BG, Basic 7S globulin, Glycine max

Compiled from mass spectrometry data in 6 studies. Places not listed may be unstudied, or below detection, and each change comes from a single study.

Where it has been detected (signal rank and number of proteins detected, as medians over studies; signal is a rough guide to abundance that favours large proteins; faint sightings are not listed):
- alternative protein food — rank 13 of 4300 (1 study)
- seed — rank 10 of 1800 (2 studies, 10 to 11)
- miso (microbial community with Glycine max) — rank 10 of 1200 (1 study)
- tofu — rank 16 of 1300 (1 study)
- tempeh (microbial community with Glycine max) — rank 17 of 1100 (1 study)
- soy milk — rank 36 of 160 (1 study)

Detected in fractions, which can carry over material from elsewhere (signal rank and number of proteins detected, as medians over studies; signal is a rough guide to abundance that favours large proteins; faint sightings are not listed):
- seed, protein isolate — rank 35 of 220 (1 study)